## ybbN, Uncharacterized protein YbbN in Escherichia coli

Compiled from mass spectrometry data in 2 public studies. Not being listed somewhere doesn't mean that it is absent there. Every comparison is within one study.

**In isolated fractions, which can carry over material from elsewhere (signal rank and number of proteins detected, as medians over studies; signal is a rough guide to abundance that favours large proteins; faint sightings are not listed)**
- cultured cells, cell surface	#160 of 700 (1 study)

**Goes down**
- evolved K4Me1 vs K4e parental strain, during mevalonate production — engineered formatotrophic Escherichia coli K4 strains carrying the mevalonate pathway plasmid — 1.7x (n=4)
- evolved K4Me2 vs K4e parental strain, during mevalonate production — engineered formatotrophic Escherichia coli K4 strains carrying the mevalonate pathway plasmid — 1.6x (n=4)
- evolved K4Me1 vs K4e parental strain — engineered formatotrophic Escherichia coli K4 strains — 1.5x (n=3)